# RHTO_03890 – Acyl-coenzyme A oxidase in Rhodotorula toruloides

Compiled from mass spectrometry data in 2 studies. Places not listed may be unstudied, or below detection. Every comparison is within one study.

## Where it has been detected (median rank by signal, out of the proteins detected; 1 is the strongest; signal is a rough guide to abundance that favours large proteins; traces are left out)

- cultured cells  no. 1700 of 3000 (2 studies, 1500 to 1800)

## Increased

- Rhodotorula toruloides cells grown on xylose in batch bioreactors; 120 h stationary phase vs 48 h exponential phase: 1.7-fold (n=3)
- Rhodotorula toruloides cells grown on xylose in batch bioreactors; 168 h late stationary phase vs 48 h exponential phase: 1.7-fold (n=3)